AMZ2 (Archaemetzincin-2) in Homo sapiens

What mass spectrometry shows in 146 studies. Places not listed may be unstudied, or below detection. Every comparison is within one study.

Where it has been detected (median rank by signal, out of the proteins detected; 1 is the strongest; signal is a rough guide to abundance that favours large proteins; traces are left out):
- iPSC-derived dopaminergic neurons — no. 1700 of 8800 (1 study)
- mobilized peripheral blood CD34+ cells — no. 2200 of 8300 (1 study)
- CD8+ CAR-T cells — no. 2500 of 6400 (1 study)
- iPSC-derived neurons — no. 3000 of 7600 (2 studies, 620 to 5300)
- sperm — no. 2400 of 5000 (3 studies, 2400 to 3600)
- HEK293A cells — no. 2300 of 4400 (1 study)
- frontal cortex — no. 2600 of 5300 (2 studies, 2100 to 3000)
- iPSC-derived midbrain progenitor cells — no. 2900 of 6700 (1 study)
- AML cells — no. 3000 of 6600 (1 study)
- skeletal muscle — no. 2500 of 4400 (2 studies, 2400 to 2600)
- brain organoids (Homo sapiens with Oropouche virus) — no. 2900 of 5200 (1 study)
- A2780 cells — no. 3500 of 7600 (2 studies, 3400 to 3600)
- MIA PaCa-2 cells — no. 3800 of 8600 (1 study)
- A-498 cells — no. 3600 of 7400 (1 study)
- BT-474 cells — no. 3800 of 8000 (2 studies, 3000 to 4600)
- melanoma cells — no. 3700 of 7400 (1 study)
- head and neck squamous cell carcinoma tumor — no. 4100 of 9200 (1 study)
- trophectoderm-like cells — no. 4000 of 8600 (1 study)
- GP2d cells — no. 3500 of 6700 (1 study)
- PC-3 cells — no. 3900 of 7900 (2 studies, 3800 to 4000)
- LNCaP cells — no. 3900 of 7700 (2 studies, 3100 to 4600)
- Merkel cell carcinoma xenograft tumor (Homo sapiens with Mus musculus) — no. 4800 of 11000 (1 study)
- OVCAR-8 cells — no. 3800 of 6600 (1 study)
- LX-2 cells — no. 4000 of 7300 (2 studies, 4000 to 4100)
- A549 cells — no. 4100 of 7500 (10 studies, middle half 3600 to 4600)
- MCF-7 cells — no. 3900 of 6600 (4 studies, 3100 to 4500)
- U2OS cells — no. 4600 of 9300 (2 studies, 3700 to 5500)
- LPS141 cells — no. 3900 of 6600 (1 study)
- SK-MEL-2 cells — no. 3900 of 6600 (1 study)
- T-REx-293 cells — no. 4600 of 8900 (1 study)
- telencephalic organoids — no. 3800 of 5900 (1 study)
- HMy2.C1R cells — no. 4300 of 7700 (1 study)
- Hs 578T cells — no. 3600 of 5500 (1 study)
- LM3 cells — no. 3600 of 5300 (1 study)
- HT-29 cells — no. 4700 of 8600 (2 studies, 4400 to 4900)
- HEK293T cells — no. 4600 of 8100 (9 studies, middle half 3400 to 4700)
- HAP1 cells — no. 4500 of 7900 (4 studies, 3900 to 5500)
- neurons — no. 3900 of 5800 (1 study)
- induced pluripotent stem cells — no. 4800 of 8800 (4 studies, 3900 to 6600)
- colorectal cancer organoids — no. 4100 of 6400 (1 study)
- medulloblastoma — no. 4700 of 8200 (1 study)
- double-positive cells — no. 3900 of 5800 (1 study)
- SH-SY5Y cells — no. 4900 of 8900 (4 studies, 3500 to 6100)
- medulloblastoma tumor — no. 4700 of 8300 (1 study)
- H460 cells — no. 4200 of 6500 (1 study)
- patient-derived tumoroids — no. 4200 of 6600 (1 study)
- A549 cells (Homo sapiens with Simian adenovirus Y25 with Severe acute respiratory syndrome coronavirus 2) — no. 4200 of 6400 (1 study)
- NCI-H660 cells — no. 5100 of 9500 (1 study)
- HEK293 Flp-In cells — no. 4800 of 8400 (1 study)
- embryonic stem cells — no. 4500 of 7200 (1 study)
- lymphoma cell lines — no. 5000 of 9100 (1 study)
- 1321N1 cells — no. 5500 of 11000 (1 study)
- RKO cells — no. 4500 of 7300 (1 study)
- MCF10A cells — no. 4900 of 8400 (2 studies, 4700 to 5000)
- DLD-1 cells — no. 5200 of 9300 (2 studies, 5000 to 5400)
- A549-ACE2 cells — no. 4300 of 6300 (1 study)
- OECM-1 cells — no. 4400 of 6700 (1 study)
- COR-L24 cells — no. 5000 of 8500 (1 study)
- SK-N-BE(2) cells — no. 4700 of 7600 (1 study)
- white matter — no. 4500 of 6900 (1 study)
- HEK293 cells — no. 4600 of 7300 (15 studies, middle half 3900 to 4800)
- QBI-293 cells — no. 4600 of 7000 (1 study)
- prefrontal cortex — no. 5100 of 8500 (1 study)
- HCT116 cells — no. 5100 of 8700 (3 studies, 4800 to 6200)
- HMC3 cells — no. 5000 of 8200 (1 study)
- SW480 cells — no. 5200 of 8800 (2 studies, 4500 to 6000)
- LNCaP AI cells — no. 4600 of 6700 (1 study)
- prostate cancer cells — no. 5500 of 9600 (1 study)
- Flp-In 293 cells — no. 4900 of 7700 (1 study)
- iPSC-derived astrocytes (Homo sapiens with JC polyomavirus) — no. 4900 of 7600 (1 study)
- T47D cells — no. 4700 of 6900 (1 study)
- K562 cells — no. 4800 of 7100 (4 studies, 4500 to 5600)
- GSC456 glioblastoma stem cells — no. 4800 of 7000 (1 study)
- A431 cells — no. 5100 of 7900 (1 study)
- NCI-H1975 cells — no. 5100 of 7900 (1 study)
- Jurkat cells — no. 5100 of 7600 (6 studies, 3900 to 6100)
- HepG2 cells — no. 5600 of 8900 (2 studies, 5500 to 5700)
- A375 cells — no. 5300 of 8000 (2 studies, 5200 to 5500)
- LP-1 cells — no. 5400 of 8100 (1 study)
- SW620 cells — no. 5400 of 7900 (1 study)
- OPM-2 cells — no. 5600 of 8100 (1 study)
- ovarian tumor — no. 5900 of 8900 (1 study)
- kidney endothelial cells — no. 5900 of 8500 (1 study)
- MDA-MB-231 cells — no. 6300 of 9400 (3 studies, 5700 to 6400)
- iPSC-derived cardiomyocytes — no. 6900 of 11000 (1 study)
- D283 Med cells — no. 6500 of 9600 (1 study)
- MDA-MB-468 cells — no. 7000 of 11000 (1 study)
- SK-MEL-28 cells — no. 7000 of 11000 (1 study)
- LS180 cells — no. 7400 of 11000 (1 study)

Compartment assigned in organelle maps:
- nucleus — U2OS cells, Flp-In 293 cells

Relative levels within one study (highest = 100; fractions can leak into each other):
- MOLT-13 cells 100, MOLT-14 cells 92, MOLT-16 cells 79, ALL-SIL cells 78, down to COG-LL-319h cells 39
- MCF7 cells 100, A431 cells 53, NCI-H1975 cells 53, Jurkat cells 45, down to K562 cells 29

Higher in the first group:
- 22Rv1 prostate cancer cells vs benign RWPE-1 cells, both in MEM, in human 22Rv1 prostate cancer cells vs human RWPE-1 benign prostate epithelial cells: 1.8-fold (n=3)
- DZNep vs vehicle, SARS-CoV infected, in human A549-ACE2 cells: quantified only in SARS-CoV DZNep (n=4)
- cortical organoids (IDMA medium) vs undifferentiated iPSCs, in 10-week cortical organoids differentiated from human induced pluripotent stem cells vs human induced pluripotent stem cells (UCLiOO017-A-1 line): 2.2-fold (n=3)
- day 2 vs day 0 of neuronal differentiation, in H9 human embryonic stem cells differentiating into induced neurons by NGN2 induction: 1.4-fold (n=2)
- day 4 vs day 0 of neuronal differentiation, in H9 human embryonic stem cells differentiating into induced neurons by NGN2 induction: 1.9-fold (n=2)
- day 6 vs day 0 of neuronal differentiation, in H9 human embryonic stem cells differentiating into induced neurons by NGN2 induction: 1.4-fold (n=2)
- day 8 vs day 0 of neuronal differentiation, in H9 human embryonic stem cells differentiating into induced neurons by NGN2 induction: 1.4-fold (n=2)
- day 10 vs day 0 of neuronal differentiation, in H9 human embryonic stem cells differentiating into induced neurons by NGN2 induction: 1.5-fold (n=2)
- differentiation day 4 (96 h) vs proliferating myoblasts (day -1), in immortalized human KM155C25 skeletal muscle satellite cells: 1.5-fold (n=3)
- LNCaP prostate cancer cells vs benign RWPE-1 cells, both in MEM, in human LNCaP prostate cancer cells vs human RWPE-1 benign prostate epithelial cells: 2.7-fold (n=3)
- co-culture with neural progenitor cells vs spheroids alone, in human MCF-7 breast cancer cells FACS-sorted from 3D spheroids: 1.3-fold (n=4)
- ALKAL2 with lorlatinib vs ALKAL2 alone, 24 h, in human NB1 neuroblastoma cells: 1.6-fold (n=2)
- DOT1L inhibitor plus EZH2 inhibitor vs DMSO, in human OCI-Ly18 diffuse large B cell lymphoma cells: 1.6-fold (n=4)
- PC3 prostate cancer cells vs benign RWPE-1 cells, both in MEM, in human PC3 prostate cancer cells vs human RWPE-1 benign prostate epithelial cells: 1.9-fold (n=3)
- KSFM vs MEM culture medium in RWPE-1 cells, in human RWPE-1 benign prostate epithelial cells: 1.5-fold (n=3)

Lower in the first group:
- TGS1 knockdown vs control shRNA, in human acute myeloid leukaemia cells: 1.5-fold (n=3)
- covalent PIN1 inhibitor CL41 vs DMSO, in cultured human cells: 1.5-fold (n=2)
- covalent PIN1 inhibitor CL71 vs DMSO, in cultured human cells: 1.5-fold (n=2)
- 5 µM FRB44 vs untreated, in patient-derived GNS166 glioma stem cells cultured as adherent neural stem cell cultures: 2.1-fold (n=4)
- auxin-induced UPF1 depletion (15 h) vs DMSO, in human HCT116 cells with auxin-inducible degron-tagged UPF1: 1.5-fold (n=5)
- auxin-induced UPF1 depletion (18 h) vs DMSO, in human HCT116 cells with auxin-inducible degron-tagged UPF1: 1.7-fold (n=5)
- auxin-induced UPF1 depletion (24 h) vs DMSO, in human HCT116 cells with auxin-inducible degron-tagged UPF1: 1.7-fold (n=4)
- BI03058451 (1 µM, 24 h) vs DMSO, in human HEK293 cells: 1.4-fold (n=3)
- CC-885 (1 µM, 24 h) vs DMSO, in human HEK293 cells: 1.5-fold (n=3)
- hypoxia (1% O2, 1 week) vs normoxia (21% O2), in human HEK293 wild-type cells: 2-fold (n=3)
- DMAG-17 (3 days) vs untreated, in proliferative early-passage human IMR90 lung fibroblasts: 1.8-fold (n=3)
- day 7 of neuronal differentiation vs undifferentiated iPSCs, in human KOLF2.1J iPSCs differentiated into neurons in culture: 1.6-fold (n=5)
- day 10 of neuronal differentiation vs undifferentiated iPSCs, in human KOLF2.1J iPSCs differentiated into neurons in culture: 1.7-fold (n=5)
- MALAT1 knockdown vs negative control, in human LM3 hepatocellular carcinoma cells: quantified only in control (n=3)
- compound T (48 h) vs DMSO, in human LNCaP cells: 1.6-fold (n=3)
- IFN-γ (48 h) vs no IFN-γ, both with negative control siRNA, in human NCI-H1944 lung adenocarcinoma cells: 1.5-fold (n=3)
- doxycycline-induced CDS2 knockout vs DMSO vehicle, in human OMM2.5 uveal melanoma cells expressing Cas9 with a doxycycline-inducible CDS2 sgRNA: 1.3-fold (n=3)
- 10 µM TBBPA vs DMSO (8 days), in in vitro differentiated human SGBS adipocytes: 2-fold (n=4)

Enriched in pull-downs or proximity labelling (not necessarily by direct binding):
- GST-Spike tail (1237-1273) pull-down vs GST alone, in glutathione-Sepharose pull-downs from human 293T cell lysate: quantified only in Full tail (n=3)
- YAP1 antibody IP in parental cells vs YAP1 antibody IP in YAP1 knockout cells, in endogenous immunopurifications from human HEK293A cells: quantified only in YAP1 IP (n=3)

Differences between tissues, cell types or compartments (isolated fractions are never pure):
- nuclear fraction vs cytoplasmic fraction, in Homo sapiens HEK293F cells: 1.6-fold higher (n=4)